## Francisella tularensis rplV Large ribosomal subunit protein uL22

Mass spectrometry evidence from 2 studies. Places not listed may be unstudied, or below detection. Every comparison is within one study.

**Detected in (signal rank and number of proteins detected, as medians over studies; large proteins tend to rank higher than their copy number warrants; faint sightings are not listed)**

- cultured cells  rank 300 of 1300 (1 study)

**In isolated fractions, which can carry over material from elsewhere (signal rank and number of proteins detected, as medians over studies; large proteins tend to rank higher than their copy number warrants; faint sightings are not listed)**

- cultured cells, membranes  rank 300 of 1100 (1 study)

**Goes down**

- lpxD1 null mutant vs wild type, both at 21 °C — membrane-enriched fraction of Francisella tularensis subsp. novicida U112 cultures — 2.4x (n=3)